Danio rerio Septin (septin5a)

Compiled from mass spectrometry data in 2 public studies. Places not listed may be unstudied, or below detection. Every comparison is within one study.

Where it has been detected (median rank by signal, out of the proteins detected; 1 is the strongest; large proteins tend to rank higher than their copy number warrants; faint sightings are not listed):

* PAC2 cells | no. 1400 of 6400 (1 study)
* telencephalon | no. 470 of 700 (1 study)

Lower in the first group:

* day 28 (late stationary phase) vs day 4 (early exponential phase) [zebrafish PAC2 embryonic cell line cultured cells]: 2.3× (n=3)
* day 18 (early stationary phase) vs day 7 (mid-exponential phase) [zebrafish PAC2 embryonic cell line cultured cells]: 2× (n=3)